**GMD1 (GDP-mannose 4,6 dehydratase 1) in Arabidopsis thaliana**

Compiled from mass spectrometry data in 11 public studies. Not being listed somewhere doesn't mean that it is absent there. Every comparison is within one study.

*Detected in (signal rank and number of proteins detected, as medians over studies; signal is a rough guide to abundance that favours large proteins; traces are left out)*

  seedling; no. 2400 of 5400 (2 studies, 1500 to 3400)
  root; no. 2700 of 6600 (5 studies, 580 to 3100)

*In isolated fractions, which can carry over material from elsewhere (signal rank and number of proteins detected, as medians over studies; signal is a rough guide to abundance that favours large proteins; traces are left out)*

  hypocotyl, cytosol; no. 370 of 2900 (1 study)

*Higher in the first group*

  150 mM NaCl for 2 days vs untreated, in Col-0, in seedlings of Arabidopsis thaliana Col-0: 2.3× (n=3)
  nitrogen starvation vs control with nitrogen, in Arabidopsis thaliana Col-0 plants: 3× (n=4)
  nitrogen starvation vs control with nitrogen, in atg5 knockout, in Arabidopsis thaliana plants: 2.9× (n=4)
  nitrogen starvation vs control with nitrogen, in atg7 knockout, in Arabidopsis thaliana plants: 2.1× (n=4)
  nitrogen starvation vs control with nitrogen, in atg8 nine-gene mutant, in Arabidopsis thaliana plants: 2.4× (n=4)

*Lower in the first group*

  Cvi-0 vs Col-0, imbibed seeds, monosomal fraction, in seeds of Arabidopsis thaliana accession Cvi-0 vs seeds of Arabidopsis thaliana accession Col-0: 3.8× (n=3)
  Cvi-0 vs Col-0, imbibed seeds, polysomal fraction, in seeds of Arabidopsis thaliana accession Cvi-0 vs seeds of Arabidopsis thaliana accession Col-0: 6.8× (n=3)
  24 h white light vs 0 h (etiolated), in whole seedlings of Arabidopsis thaliana Col-0 grown 3 days in the dark: 2.9× (n=3)
  48 h white light vs 0 h (etiolated), in whole seedlings of Arabidopsis thaliana Col-0 grown 3 days in the dark: 3.3× (n=3)
  96 h white light vs 0 h (etiolated), in whole seedlings of Arabidopsis thaliana Col-0 grown 3 days in the dark: 4.9× (n=3)
  carbon starvation vs control with carbon, in Arabidopsis thaliana Col-0 plants: 7.1× (n=4)
  carbon starvation vs control with carbon, in atg7 knockout, in Arabidopsis thaliana plants: 3.9× (n=4)
  carbon starvation vs control with carbon, in atg8 nine-gene mutant, in Arabidopsis thaliana plants: 4.6× (n=4)